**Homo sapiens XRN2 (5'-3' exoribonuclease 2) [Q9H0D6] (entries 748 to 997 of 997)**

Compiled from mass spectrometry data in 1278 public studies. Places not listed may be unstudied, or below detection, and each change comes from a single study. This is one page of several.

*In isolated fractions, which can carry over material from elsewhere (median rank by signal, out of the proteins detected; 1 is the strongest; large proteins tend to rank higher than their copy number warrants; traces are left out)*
* Huh7 cells, nucleus; rank 220 of 4200 (1 study)
* HEK293 cells, chromatin; rank 230 of 4500 (1 study)
* HAP1 cells, nucleus; rank 170 of 2400 (1 study)
* REH cells, nucleus; rank 150 of 1400 (1 study)
* Jurkat cells, nucleus; rank 180 of 1900 (1 study)
* KBM-7 cells, chromatin; rank 240 of 3200 (1 study)
* HCT116 cells, cytoplasm; rank 260 of 3200 (1 study)
* induced pluripotent stem cells, culture medium; rank 200 of 1600 (1 study)
* Man-13 embryonic stem cells, culture medium; rank 240 of 2300 (1 study)
* virions (Zaire ebolavirus with Homo sapiens); rank 310 of 3300 (1 study)
* BEAS-2B cells, nucleus; rank 340 of 3600 (1 study)
* RPE1 cells, chromatin; rank 400 of 4600 (1 study)
* Huh7 cells, cytoplasm; rank 450 of 5700 (1 study)
* U2OS cells, chromatin; rank 360 of 3600 (2 studies, 250 to 470)
* HEK293F cells, nucleus; rank 430 of 5100 (1 study)
* HEK293 cells, polysome fractions 11-20; rank 290 of 2300 (1 study)
* HEK293 cells, nucleus; rank 210 of 1200 (1 study)
* 16HBE14o- cells, microvesicles (Homo sapiens with Mycobacteroides abscessus); rank 410 of 4500 (1 study)
* U2OS cells, nucleus; rank 350 of 3100 (1 study)
* SU-DHL-5 cells, chromatin; rank 400 of 3400 (1 study)
* HEK293T cells, microsomes; rank 550 of 6400 (1 study)
* MDA-MB-231 cells, nucleus; rank 470 of 4600 (1 study)
* HL-60 cells, nucleus; rank 280 of 1300 (1 study)
* MHCCLM3 cells, extracellular vesicles; rank 300 of 1500 (1 study)
* MHCC97L cells, extracellular vesicles; rank 310 of 1500 (1 study)
* HEK293T cells, FUS droplets; rank 390 of 2400 (1 study)
* HCT116 cells, nucleus; rank 460 of 3100 (4 studies, 230 to 560)
* HEK293 cells, Sarkosyl-soluble fraction; rank 480 of 3300 (1 study)
* U2OS cells, microtubule-enriched residue; rank 450 of 2800 (1 study)
* MDS-L cells, nucleus; rank 420 of 2400 (1 study)
* pancreatic cancer cell lines, nucleus; rank 470 of 2800 (1 study)
* SK-BR-3 cells, membranes; rank 440 of 2500 (1 study)
* PNT2 cells, membranes; rank 490 of 3000 (1 study)
* foreskin fibroblasts, nucleus; rank 600 of 4500 (1 study)
* NCI-H358 cells in decellularized lung scaffold, extracellular matrix extract (Homo sapiens with Rattus norvegicus); rank 500 of 3000 (1 study)
* keratinocytes, integrin adhesion complexes; rank 350 of 1500 (1 study)
* LS1034 cells, culture medium; rank 710 of 5700 (1 study)
* HEK293 cells, polysome fractions 9-10; rank 520 of 2900 (1 study)
* HEK293T cells, REEP5-positive ER membrane vesicles; rank 610 of 3700 (1 study)
* PC-3 cells, extracellular vesicles; rank 610 of 3600 (1 study)
* HEK293 cells, nucleoplasm; rank 640 of 3700 (2 studies, 580 to 700)
* NCI-H358 tumoroids, extracellular matrix extract; rank 530 of 2500 (1 study)
* rhabdomyosarcoma cells, membranes; rank 710 of 4500 (1 study)
* iPSC-derived cardiac fibroblast matrix, decellularized extracellular matrix; rank 910 of 5700 (1 study)
* glioblastoma cells, culture medium; rank 630 of 2300 (1 study)
* HEK293 cells, soluble fraction; rank 910 of 4300 (1 study)
* LNCaP cells, extracellular vesicles; rank 880 of 3800 (1 study)
* K562 cells, NP-40-soluble fraction; rank 1100 of 5400 (1 study)
* kidney organoids, cellular fraction; rank 980 of 4100 (1 study)
* HBEC34-KT cells, culture medium; rank 1100 of 5000 (1 study)
* AMO-1 cells, cell surface; rank 890 of 3400 (1 study)
* NCCIT cells, membranes; rank 900 of 3400 (1 study)
* HEK293 cells, cytosol; rank 910 of 3500 (1 study)
* foreskin fibroblasts, cytoplasm; rank 1200 of 5900 (1 study)
* fibroblasts, cytosol; rank 1200 of 6100 (1 study)
* HCT116 cells, membranes; rank 890 of 3100 (2 studies, 650 to 1100)
* PC-3 cells, membranes; rank 1100 of 4600 (1 study)
* fibroblasts, cytosol (Homo sapiens with Murine respirovirus); rank 1300 of 5900 (1 study)
* Jurkat cells, extracellular vesicles; rank 1000 of 3600 (1 study)
* RPMI 8226 cells, cell surface; rank 1000 of 3400 (1 study)
* BLaER1 cells, chromatin; rank 1200 of 4800 (1 study)
* engineered vascular tissue, ECM-enriched extract (guanidine); rank 1600 of 7800 (1 study)
* fibroblasts, organelles; rank 1500 of 6700 (1 study)
* pancreatic cancer cell lines, culture medium; rank 1200 of 4100 (1 study)
* cancer-associated fibroblasts, culture medium; rank 1200 of 4100 (1 study)
* lung cancer cell lines, culture medium; rank 1200 of 4100 (1 study)
* fibroblasts, organelles (Homo sapiens with Murine respirovirus); rank 1600 of 6700 (1 study)
* glioblastoma cells, mitochondria-associated membranes; rank 1800 of 7500 (1 study)
* IMR-90 cells, insoluble fraction; rank 1900 of 7300 (1 study)
* engineered vascular tissue, soluble extract; rank 2000 of 8100 (1 study)

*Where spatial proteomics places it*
* nucleus; U2OS cells, NCI-H1568 cells, NCI-H1975 cells, NCI-H727 cells, liver, HEK293 cells, SGBS adipocytes, SGBS preadipocytes, THP-1 cells, CFBE41o- cells

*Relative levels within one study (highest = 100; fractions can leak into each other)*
* biliary tract cancer cell lines 100, thyroid cancer cells 90, pleura cancer cell lines 78, urinary tract cancer cells 69, down to haematopoietic and lymphoid cancer cell lines 44
* HCC1569 cells 100, HCC1187 cells 85, MCF7 cells 85, BT-549 cells 77, down to HCC1954 cells 55
* induced pluripotent stem cells 100, neural progenitor cells 50, cortical neurons 33
* embryoid bodies 100, induced pluripotent stem cells 93, foreskin fibroblasts 50
* Kasumi-1 cells 100, RS4;11 cells 95, MOLM-13 cells 91, THP-1 cells 90, down to ML-2 cells 45
* SK-MEL-3 cells 100, RPMI-7951 cells 69, G-361 cells 66, A375 cells 54, down to SK-MEL-1 cells 26
* 2102Ep cells 100, embryonic stem cells 91, foreskin fibroblasts 30
* stromal vascular fraction 100, white adipose tissue 69, adipocytes 39
* HuH-6 cells 100, HLE cells 84, HLF cells 75, HepG2 cells 74, down to PLC/PRF/5 cells 44
* SK-MEL-147 cells 100, Jurkat cells 81, NCI-H1975 cells 79, SK-MEL-2 cells 78, down to NCI-H2030 cells 48
* Huh-6 cells 100, HLE cells 84, HLF cells 74, HepG2 cells 74, down to PLC/PRF/5 cells 44
* GIN8 cells 100, GIN31 cells 85, GIN28 cells 66, astrocytes 41
* ES-2 cells 100, JHOC-5 cells 95, NIH:OVCAR-3 cells 89, IGROV1 cells 89, down to KURAMOCHI cells 28
* fractions of MDA-MB-231 cells: small extracellular vesicles 100, large extracellular vesicles 52, blebbisomes 34, motile vesicles 20

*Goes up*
* CHIR99021 vs untreated, in concentrated conditioned medium of human bone marrow-derived multipotent stromal cells cultured in serum-free medium: 1.6x (n=4)
* triple-negative breast tumor vs matched adjacent non-tumor tissue, in surgically resected breast tissue from patients with triple-negative breast cancer: 1.8x (n=9)
* BT-549 triple-negative breast cancer cells vs non-tumorigenic MCF-10A cells, in human BT-549 breast cancer cells vs human MCF-10A breast epithelial cells: 1.6x (n=9)
* development group (neonates and infants) vs children and adults, in brain microvessels isolated from post-mortem human cortex: 2.3x (n=10)
* primary colorectal cancer tumour vs normal colon tissue, in formalin-fixed paraffin-embedded tissue from colorectal cancer patients: 2.7x (n=16)
* primary colorectal carcinoma vs normal adjacent mucosa, in colon tissue of patients with metastatic colorectal cancer: 2.6x (n=4)
* colorectal cancer tumor vs adjacent normal tissue, in colon tissue from colorectal cancer patients: 1.5x (n=45)
* colorectal adenocarcinoma vs matched benign colonic mucosa, in colorectal adenocarcinoma tissue of colorectal cancer patients vs colonic mucosa of colorectal cancer patients: 2.2x (n=15)
* active eosinophilic esophagitis vs controls without active disease, in esophageal biopsies from people: 1.7x (n=15)
* invasive carcinoma vs FOXJ1-negative epithelium, in laser-microdissected epithelial cells from human fallopian tube lesions and high-grade serous carcinoma: 1.6x (n=6)
* heat shock vs control, in crude chromatin fraction of human HEK293 cells: 1.6x (n=3)
* heat shock followed by recovery vs control, in crude chromatin fraction of human HEK293 cells: 1.6x (n=3)
* Httex1 72Q vs Httex1 16Q, in urea-soluble insoluble fraction of human HEK293 cells transfected with huntingtin exon 1 constructs: 1.9x (n=3)
* venetoclax-azacitidine resistant subline vs parental, in human HL-60 acute myeloid leukemia cells: 2.5x (n=4)
* iPSC 201B7 vs parental dermal fibroblasts, in human induced pluripotent stem cells 201B7 vs human dermal fibroblasts HDF1388 in culture: 2.7x (n=3)
* JC polyomavirus infection (day 14) vs mock infection, in small extracellular vesicles from the supernatant of human iPSC-derived astrocytes: 4.1x (n=4)
* JC polyomavirus infection (day 21) vs mock infection, in small extracellular vesicles from the supernatant of human iPSC-derived astrocytes: quantified only in JCPyV D21 (n=4)
* JC polyomavirus infection (day 28) vs mock infection, in small extracellular vesicles from the supernatant of human iPSC-derived astrocytes: quantified only in JCPyV D28 (n=4)
* hepatocellular carcinoma tumor vs adjacent non-tumor tissue, in liver tissue from patients with hepatocellular carcinoma: 2.9x (n=124)
* hepatocellular carcinoma tumor vs adjacent non-tumorous liver, in immune cell-depleted cell pellets (tumor, hepatocyte and stromal cells) from liver tissue of patients with hepatocellular carcinoma: 1.6x (n=29)
* 100 nM crenolanib vs DMSO control, in extracellular vesicles secreted by human MOLM-14 acute myeloid leukemia cells: 1.4x (n=3)
* 10 nM crenolanib plus 50 nM HPI-1 vs DMSO control, in extracellular vesicles secreted by human MOLM-14 acute myeloid leukemia cells: 1.3x (n=3)
* acinar cell carcinoma vs normal, in formalin-fixed paraffin-embedded pancreas tissue from people: 2.9x (n=9)
* pancreatoblastoma vs normal, in formalin-fixed paraffin-embedded pancreas tissue from people: 3.1x (n=9)
* pancreatic ductal adenocarcinoma vs normal, in formalin-fixed paraffin-embedded pancreas tissue from people: 1.8x (n=9)
* 2 days after wounding vs 1 day after wounding, in full-thickness skin biopsies from leg wounds of healthy older adults: 1.4x (n=14)
* hypospermatogenesis vs obstructive azoospermia with normal spermatogenesis, in formalin-fixed paraffin-embedded testis biopsies from men with azoospermia: 9.3x (n=9)
* Sertoli cell only syndrome vs obstructive azoospermia with normal spermatogenesis, in formalin-fixed paraffin-embedded testis biopsies from men with azoospermia: 7.6x (n=9)
* TNF plus Smac mimetic plus IDN-6556 (3 h) vs untreated, in culture supernatant of human U937 cells: 3.4x (n=4)
* TNF plus Smac mimetic plus IDN-6556 (7 h) vs untreated, in culture supernatant of human U937 cells: 7.9x (n=4)
* IDN-6556 added to TNF plus Smac mimetic (7 h), in culture supernatant of human U937 cells: 3.4x (n=4)

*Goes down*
* adipogenic differentiation (14 days) vs undifferentiated, in human bone marrow-derived mesenchymal stromal cells expanded in culture: 1.9x (n=5)
* day 120 vs day 0 of differentiation, in human cerebral organoids derived from stem cells: 1.5x (n=4)
* cortical organoids (IDMA medium) vs undifferentiated iPSCs, in 10-week cortical organoids differentiated from human induced pluripotent stem cells vs human induced pluripotent stem cells (UCLiOO017-A-1 line): 4.8x (n=3)
* cortical organoids (BrainPhys medium) vs undifferentiated iPSCs, in 10-week cortical organoids differentiated from human induced pluripotent stem cells vs human induced pluripotent stem cells (UCLiOO017-A-1 line): 7.1x (n=3)
* 120 days of differentiation vs undifferentiated stem cells, in human neocortex-derived neuroepithelial stem cell cultures: 1.6x (n=2)
* 3D bioreactor vs 2D plate culture, supermeres, in conditioned medium of human DiFi colorectal cancer cells: 3x (n=3)
* orthochromatic stage vs polychromatophilic stage, in FACS-sorted erythroid cells from in vitro differentiation of human CD34+ hematopoietic stem and progenitor cells: 1.6x (n=4)
* chronic heat stress 39 °C for 4 days vs 37 °C, wild type, in human HEK293T cells: 1.9x (n=3)
* chronic heat stress 39 °C for 4 days vs 37 °C, Hsp90α knockout, in human HEK293T cells: 2.3x (n=3)
* chronic heat stress 39 °C for 4 days vs 37 °C, Hsp90β knockout, in human HEK293T cells: 1.9x (n=3)
* 14 days on 3D PDMS scaffolds vs day 0, in CD34-positive hematopoietic stem cells from mobilized peripheral blood of healthy donors, expanded in vitro: 1.7x (n=4)
* day 11 vs day 7 of culture, in human hematopoietic stem cells cultured ex vivo: 2.1x (n=4)
* day 12 of hepatogenic differentiation vs day 0 undifferentiated, in human induced pluripotent stem cells undergoing hepatogenic differentiation: 4x (n=4)
* day 12 of HC3X differentiation vs day 0 undifferentiated, in human induced pluripotent stem cells undergoing hepatogenic differentiation: 5.9x (n=4)
* day 20 of HC3X differentiation vs day 0 undifferentiated, in human induced pluripotent stem cells undergoing hepatogenic differentiation: 7.5x (n=4)
* ionizing radiation-induced senescence vs proliferating cells, in human hTERT RPE-1 retinal pigment epithelial cells: 2.3x (n=4)
* poliovirus (3 h) vs mock, in polysomes isolated from human Huh7 cells: 3.7x (n=3)
* poliovirus (4 h) vs mock, in polysomes isolated from human Huh7 cells: 3.1x (n=3)
* day 7 vs day 0 of differentiation, in human imBMEP-A immortalized bone marrow erythroid progenitor cells: 4.3x (n=8)
* Inflachromene (5 days) vs untreated, in proliferative early-passage human IMR90 lung fibroblasts: 1.6x (n=3)
* induced hepatocytes vs iPSCs, both control, in induced hepatocytes differentiated from human iPSCs in culture vs human induced pluripotent stem cells: 2.6x (n=5)
* Ngn2-induced neurons (18 days) vs hiPSCs, in human hiPSC-derived Ngn2-induced neurons vs human hiPSCs: 3x (n=2)
* day 1 vs day 0 of neuronal differentiation, in H9 human embryonic stem cells differentiating into induced neurons by NGN2 induction: 1.6x (n=2)
* day 2 vs day 0 of neuronal differentiation, in H9 human embryonic stem cells differentiating into induced neurons by NGN2 induction: 1.8x (n=2)
* day 4 vs day 0 of neuronal differentiation, in H9 human embryonic stem cells differentiating into induced neurons by NGN2 induction: 1.9x (n=2)
* day 6 vs day 0 of neuronal differentiation, in H9 human embryonic stem cells differentiating into induced neurons by NGN2 induction: 2.2x (n=2); this study has 4 more such comparisons
* 9 days of differentiation vs undifferentiated iPSCs, in human iPSC-derived NGN2-induced glial-free excitatory neurons (igNeurons) differentiated from iPSCs: 3.5x (n=3)
* day 40 neurons vs undifferentiated iPSCs, in human iPSC-derived NGN2-induced glial-free excitatory neurons (igNeurons) differentiated from iPSCs: 8.1x (n=3)
* day 7 of neuronal induction vs undifferentiated iPSCs, in human iPSC-derived cells carrying doxycycline-inducible NGN2, cultured feeder-free: 2.5x (n=3)
* day 14 of neuronal induction vs undifferentiated iPSCs, in human iPSC-derived cells carrying doxycycline-inducible NGN2, cultured feeder-free: 3x (n=3)
* day 17 of differentiation vs day 0, in human induced pluripotent stem cells differentiated into keratinocytes in culture: 2.2x (n=5)
* day 7 of neuronal differentiation vs undifferentiated iPSCs, in human KOLF2.1J iPSCs differentiated into neurons in culture: 2.3x (n=5)
* day 10 of neuronal differentiation vs undifferentiated iPSCs, in human KOLF2.1J iPSCs differentiated into neurons in culture: 2.8x (n=5)
* day 14 of neuronal differentiation vs undifferentiated iPSCs, in human KOLF2.1J iPSCs differentiated into neurons in culture: 3.2x (n=5)
* day 21 of neuronal differentiation vs undifferentiated iPSCs, in human KOLF2.1J iPSCs differentiated into neurons in culture: 3.4x (n=5)
* day 28 of neuronal differentiation vs undifferentiated iPSCs, in human KOLF2.1J iPSCs differentiated into neurons in culture: 4.8x (n=5)
* day 11 of differentiation vs day 0 iPSCs, in human Ff-I01 iPSCs differentiated into hepatocyte-like cells in 2D culture: 1.4x (n=3)
* day 13 of differentiation vs day 0 iPSCs, in human Ff-I01 iPSCs differentiated into hepatocyte-like cells in 2D culture: 1.9x (n=3)
* day 17 of differentiation vs day 0 iPSCs, in human Ff-I01 iPSCs differentiated into hepatocyte-like cells in 2D culture: 2.5x (n=2)
* day 21 of differentiation vs day 0 iPSCs, in human Ff-I01 iPSCs differentiated into hepatocyte-like cells in 2D culture: 2.6x (n=3)
* apical-out suspension culture vs Matrigel culture, both in differentiation medium for 6 days, in human jejunal enteroids derived from adult stem cells: 1.5x (n=4)
* heat shock (0 h recovery) vs mock shock, in NP-40-soluble proteins of human K562 cells: 1.3x (n=3)
* MYLIP knockdown vs non-targeting control, in lysosomes isolated by Lyso-IP from human K562 CRISPRi cells (total lysosomal extract): 1.5x (n=3)
* ATP6V1E1 knockdown vs non-targeting control, in lysosomes isolated by Lyso-IP from human K562 CRISPRi cells (total lysosomal extract): 2.3x (n=3)
* differentiation day 4 (96 h) vs proliferating myoblasts (day -1), in immortalized human KM155C25 skeletal muscle satellite cells: 1.4x (n=3)
* day 15 of differentiation vs day 0, wild type, in human LUHMES cells differentiated towards neurons in culture: 1.8x (n=3)
* fibrotic honeycomb airways vs non-fibrotic control airways, in airway cells laser-microdissected from human lung tissue sections: 1.5x (n=6)
* STARD7 shRNA knockdown vs control shRNA, in human MCF7 breast cancer cells: 1.5x (n=3)
* palbociclib (7 days) vs DMSO, in serum-containing medium, in human MDA-MB-231 breast cancer cells: 1.4x (n=2)
* palbociclib (7 days) vs DMSO, serum-free medium for the last 24 h, in human MDA-MB-231 breast cancer cells: 1.3x (n=3)
* neural progenitor cells vs pluripotent stem cells, in neural progenitor cells differentiated from human induced pluripotent stem cells vs human induced pluripotent stem cells: 2x (n=6)
* wheldone (1 µM, 24 h) vs DMSO, in human OV231 ovarian cancer cells: 1.5x (n=3)
* day 59 duct-like organoids vs day 13 pancreatic progenitors, in pancreatic cells differentiated in vitro from human embryonic stem cell line HUES8: 1.3x (n=3)
* 5 uM brequinar (24 h) vs DMSO, in human PaTu-8902 pancreatic cancer cells: 1.8x (n=3)
* 5 uM brequinar (7 days) vs DMSO, in human PaTu-8902 pancreatic cancer cells: 1.3x (n=3)
* day 3 vs day 0 of neuronal induction, 2D culture, in human ReNcell neural stem cells differentiated into neurons: 1.7x (n=2)
* day 8 vs day 0 of neuronal induction, 2D culture, in human ReNcell neural stem cells differentiated into neurons: 2.2x (n=2)
* day 18 vs day 0 of neuronal induction, 2D culture, in human ReNcell neural stem cells differentiated into neurons: 2.3x (n=2)
* day 8 vs day 0 of neuronal induction, 3D culture, in human ReNcell neural stem cells differentiated into neurons: 1.6x (n=2)
* day 18 vs day 0 of neuronal induction, 3D culture, in human ReNcell neural stem cells differentiated into neurons: 1.7x (n=2)
* 6 h recovery vs no recovery after 1.75 mM formaldehyde, wild type, in DNA-cross-linked proteins purified (PxP) from human RPE1 cells: 2.4x (n=3)
* VZV infection (48 h) vs uninfected, in human SK-N-BE2 neuroblastoma cells: 2.4x (n=12)
* aging vs control, in human WI-38 fibroblast cells: 1.8x

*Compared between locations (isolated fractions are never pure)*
* embryonal carcinoma cells vs foreskin fibroblasts, in Homo sapiens: 3.2x higher (n=3)
* primary adipocytes vs stromal vascular fraction, in Homo sapiens: 2.6x lower (n=7)
* nucleus vs cytosol, resting cells, in Homo sapiens CD4+ T cells: 2.7x higher (n=3)
* nucleus vs cytoplasm in mock-infected cells, in Homo sapiens cultured cells: 12x higher (n=4)
* exomeres vs extracellular vesicle pellet, 2D culture, in conditioned medium of human DiFi colorectal cancer cells: 3.1x higher (n=3)
* supermeres vs extracellular vesicle pellet, 2D culture, in conditioned medium of human DiFi colorectal cancer cells: 3.7x higher (n=3)
* exomeres vs extracellular vesicle pellet, 3D culture, in conditioned medium of human DiFi colorectal cancer cells: quantified only in Exomere 3D (n=3)
* supermeres vs extracellular vesicle pellet, 3D culture, in conditioned medium of human DiFi colorectal cancer cells: quantified only in Supermere 3D (n=3)
* embryonic stem cells vs foreskin fibroblasts, in Homo sapiens: 2.8x higher (n=3)
* fibroblasts vs iPSCs, in Homo sapiens: 1.7x lower (n=3)
* foreskin fibroblasts vs H9 embryonic stem cells, in Homo sapiens: 1.5x lower (n=3)
* foreskin fibroblasts vs HS980 embryonic stem cells, in Homo sapiens: 1.5x lower (n=3)
* nuclear vs cytoplasmic fraction, mock-infected, in Homo sapiens foreskin fibroblasts: 2.9x higher (n=3)
* nuclear fraction vs cytoplasmic fraction, in Homo sapiens HEK293F cells: 8.6x higher (n=4)
* microsomes vs cell lysate, in human HEK293T cells expressing cleavable epitope-tagged REEP5: 1.6x higher (n=3)
* microsomes vs cell lysate, in human HEK293T cells expressing cleavable epitope-tagged SEC61b: 1.8x higher (n=3)
* Huh-7 Lunet hepatoma cells vs HEK293 cells, in Homo sapiens: 1.9x higher (n=4)
* HUVECs vs iPSCs, in Homo sapiens: 2.5x lower (n=3)
* hiPS cells vs HEK293 cells, both carrying inducible KRAB-dCas9, in Homo sapiens: 2x higher (n=3)
* neurites vs somata, wild-type ZNF804A, in Homo sapiens iPSC-derived cortical neurons: 2.2x lower (n=5)
* KURAMOCHI vs OVSAHO cells, in Homo sapiens: 3x lower (n=6)
* KURAMOCHI vs NIHOVCAR3 cells, in Homo sapiens: 3.1x lower (n=6)
* KURAMOCHI vs CAOV3 cells, in Homo sapiens: 2x lower (n=6)
* CD44-negative GLAST-negative oligodendrocyte-like cells vs CD44-positive GLAST-positive astrocyte-like cells, in sorted cells of the IDH1-mutant astrocytoma-derived line LGG275 after growth factor withdrawal: 1.7x higher (n=3)
* liver sinusoidal endothelial cells vs hepatocytes, in Homo sapiens: 2.3x higher (n=3)
* MoVes vs small EVs, in extracellular vesicles from human MDA-MB-231 breast cancer cells: 4.7x lower (n=3)
* nucleus vs cytosol, in human neural stem cells: 1.9x higher (n=4)
* stroma vs tumor epithelium, in Homo sapiens: 3.5x lower (n=15)
* RKO cells vs iPSCs, in Homo sapiens: 1.4x lower (n=3)
* small extracellular vesicles vs cell lysate, in human SW480 colorectal cancer cells: quantified only in SW480 lysate (n=3)
* small membrane-bound remnants vs cell lysate, in human SW480 colorectal cancer cells: quantified only in SW480 lysate (n=3)
* small membrane-bound remnants vs cell lysate, in human SW620 colorectal cancer cells: quantified only in SW620 lysate (n=3)

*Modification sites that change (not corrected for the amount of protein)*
* S445 phosphorylation (Q9H0D6): Salmonella infection (30 min) vs uninfected, in human HCT116 cells: 2.3x lower (n=3)
* S445 phosphorylation (Q9H0D6): Salmonella infection (2 h) vs uninfected, in human HCT116 cells: 3.3x lower (n=3)
* S448 phosphorylation (Q9H0D6): hypoxia and glucose deprivation vs normoxia and glucose-replete, in human 5637 bladder cancer cells: 2x lower (n=3)
* S448 phosphorylation (Q9H0D6): MRTX1257 (24 h) vs DMSO, in human MIA PaCa-2 pancreatic cancer cells: 1.4x lower (n=4)
* S448 phosphorylation (Q9H0D6): differentiated adipocytes (solvent) vs preadipocytes, in differentiated human SGBS adipocytes at day 12 vs human SGBS preadipocytes: 1.9x higher (n=4)
* S451 phosphorylation (Q9H0D6): 10% serum (10 min) vs untreated, in human DLD-1 cells: 2.3x lower (n=4)
* S471 phosphorylation (Q9H0D6): hypoxia and glucose deprivation vs normoxia and glucose-replete, in human 5637 bladder cancer cells: 2.1x higher (n=3)
* S471 phosphorylation (Q9H0D6): 10% serum (10 min) vs untreated, in human cardiac myocytes (HCM) in culture: 210x lower (n=4)
* S471 phosphorylation (Q9H0D6): 10% serum (10 min) vs untreated, in human DLD-1 cells: 120x lower (n=4)
* S473 phosphorylation (Q9H0D6): 10% serum (10 min) vs untreated, in human DLD-1 cells: 800x higher (n=4)
* S473 phosphorylation (Q9H0D6): orthochromatic stage vs polychromatophilic stage, in FACS-sorted erythroid cells from in vitro differentiation of human CD34+ hematopoietic stem and progenitor cells: 2x higher (n=4)
* S473 phosphorylation (Q9H0D6): DYRK1B-SFB overexpression (doxycycline, 36 h) vs DYRK1B control line, in human RPE1 epithelial cells: 2.4x higher (n=2)
* S475 phosphorylation (Q9H0D6): 10% serum (10 min) vs untreated, in human cardiac myocytes (HCM) in culture: 100x lower (n=4)
* S475 phosphorylation (Q9H0D6): DYRK1B-SFB overexpression (doxycycline, 36 h) vs DYRK1B control line, in human RPE1 epithelial cells: 1.3x higher (n=2)
* S485 phosphorylation (Q9H0D6): DYRK1B-SFB overexpression (doxycycline, 36 h) vs DYRK1B control line, in human RPE1 epithelial cells: 1.6x higher (n=2)
* S487 phosphorylation (Q9H0D6): 10% serum (10 min) vs untreated, in human cardiac myocytes (HCM) in culture: 1.8x higher (n=4)
* S487 phosphorylation (Q9H0D6): DYRK1B-SFB overexpression (doxycycline, 36 h) vs DYRK1B control line, in human RPE1 epithelial cells: 7.8x higher (n=2)
* S487 phosphorylation (Q9H0D6): DYRK1A(WT)-SFB overexpression vs parental, in human RPE-1 retinal pigment epithelial cells: 1.4x higher (n=4)
* S487 phosphorylation (Q9H0D6): kinase-dead DYRK1A(K188R)-SFB vs wild-type DYRK1A-SFB overexpression, in human RPE-1 retinal pigment epithelial cells: 1.3x lower (n=4)
* S499 phosphorylation (Q9H0D6): MRTX1257 (24 h) vs DMSO, in human MIA PaCa-2 pancreatic cancer cells: 1.5x higher (n=4)
* S499 phosphorylation (Q9H0D6): z-VAD-FMK added to carfilzomib vs carfilzomib alone, in human MM.1S multiple myeloma cells: 2.9x lower (n=3)
* S499 phosphorylation (Q9H0D6): cisplatin for 24 h vs untreated, V5 control cells, in human OVCAR5 ovarian cancer cells: 2.9x higher (n=4)
* S499 phosphorylation (Q9H0D6): okadaic acid vs untreated, in human retinal pigment epithelial cells: 1.5x lower (n=3)
* S499 and/or S501 phosphorylation (Q9H0D6): 2 µM rosiglitazone vs solvent control, in differentiated human SGBS adipocytes at day 12: 1.7x lower (n=4)
* S501 phosphorylation (Q9H0D6): cisplatin for 24 h vs untreated, V5 control cells, in human OVCAR5 ovarian cancer cells: 3.1x higher (n=4)
* S501 phosphorylation (Q9H0D6): okadaic acid vs untreated, in human retinal pigment epithelial cells: 1.4x lower (n=3)
* S501 phosphorylation (Q9H0D6): MRTX1257 (72 h) vs DMSO, in human SW837 colorectal cancer cells: 2.5x higher (n=4)
* S678 phosphorylation (Q9H0D6): 10% serum (10 min) vs untreated, in human cardiac myocytes (HCM) in culture: 1.9x lower (n=4)
* S678 phosphorylation (Q9H0D6): MRTX1257 (72 h) vs DMSO, in human NCI-H358 lung cancer cells: 1.4x lower (n=4)
* S678 phosphorylation (Q9H0D6): Salmonella infection (30 min) vs uninfected, in human HCT116 cells: 2x lower (n=3)
* S678 phosphorylation (Q9H0D6): Salmonella infection (2 h) vs uninfected, in human HCT116 cells: 1.9x lower (n=3)
* S678 phosphorylation (Q9H0D6): glucagon vs vehicle, in human hepatocellular carcinoma cells, phosphopeptide-enriched: 4.3x higher (n=4)
* S678 phosphorylation (Q9H0D6): cisplatin for 24 h vs untreated, V5 control cells, in human OVCAR5 ovarian cancer cells: quantified only in V5 untreated (n=4)
* S678 phosphorylation (Q9H0D6): USP7 inhibitor (4 h) vs untreated, in human retinal pigment epithelial cells: 1.7x higher (n=2)
* S678 phosphorylation (Q9H0D6): DYRK1A(WT)-SFB overexpression vs parental, in human RPE-1 retinal pigment epithelial cells: 1.4x lower (n=4)
* T439 phosphorylation (Q9H0D6): 10% serum (10 min) vs untreated, in human cardiac myocytes (HCM) in culture: 2.4x higher (n=4)
* T439 phosphorylation (Q9H0D6): 10% serum (10 min) vs untreated, in human HaCaT cells: 1.6x higher (n=4)
* T439 phosphorylation (Q9H0D6): 10% serum (10 min) vs untreated, in human ML-1 cells: 2.2x higher (n=4)
* T439 phosphorylation (Q9H0D6): LB-100 (4 µM, 12 h) vs untreated, in human SW-480 colorectal adenocarcinoma cells: 4.9x higher (n=4)